== Mus musculus Epha7, Ephrin type-A receptor 7 [Q61772] ==

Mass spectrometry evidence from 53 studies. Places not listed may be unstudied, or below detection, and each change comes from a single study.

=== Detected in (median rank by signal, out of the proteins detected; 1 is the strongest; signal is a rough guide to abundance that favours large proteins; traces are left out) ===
- amniotic fluid | #370 of 530 (1 study)
- dentate gyrus | #1300 of 4700 (1 study)
- cerebrospinal fluid | #960 of 2200 (3 studies, 570 to 1900)
- colon | #3100 of 9400 (2 studies, 2400 to 3700)
- nucleus accumbens | #2400 of 5400 (1 study)
- embryo head | #2900 of 7400 (1 study)
- cultured hippocampal neurons | #2500 of 4400 (1 study)
- striatum | #3500 of 8300 (2 studies, 3400 to 3600)
- Hepa 1-6 cells | #3000 of 6100 (2 studies, 3000 to 3100)
- hippocampus | #2900 of 5400 (10 studies, middle half 2200 to 3700)
- cortical GFP-negative cells | #2700 of 4700 (1 study)
- brain | #3400 of 6700 (13 studies, middle half 3000 to 4000)
- cortex | #3400 of 6700 (1 study)
- pancreatic islets | #3400 of 5900 (1 study)
- cerebral cortex | #3800 of 6800 (3 studies, 2300 to 4100)
- liver | #4300 of 8000 (2 studies, 4200 to 4300)
- B16-F10 cells | #4100 of 7400 (1 study)
- thalamus | #4500 of 8800 (1 study)
- prefrontal cortex | #4200 of 6200 (3 studies, 2500 to 4400)
- pancreatic cancer cells | #4900 of 7100 (1 study)
- MIN6 cells | #5400 of 8300 (1 study)

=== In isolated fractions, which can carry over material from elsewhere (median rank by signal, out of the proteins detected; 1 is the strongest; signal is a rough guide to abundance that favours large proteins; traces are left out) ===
- cultured cancer cell lines, extracellular vesicles | #200 of 1400 (1 study)
- M1 myeloid leukemia cells, cell surface | #260 of 990 (1 study)
- cerebral cortex, synaptoneurosomes | #2200 of 8600 (1 study)

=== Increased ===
- MARCH1 overexpression vs control vector, in cell-surface proteins captured from mouse M1 myeloid leukemia cells: 2.2× (n=5)

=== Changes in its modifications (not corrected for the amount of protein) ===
- Y597 phosphotyrosine (Q61772): Fgfr2 lacking exon 18 vs full-length Fgfr2, in mouse NMuMG mammary epithelial cells stably expressing the indicated construct: 1.8× lower (n=3)
- Y791 phosphotyrosine (Q61772): Fgfr2 lacking exon 18 vs full-length Fgfr2, in mouse NMuMG mammary epithelial cells stably expressing the indicated construct: 6.2× lower (n=3)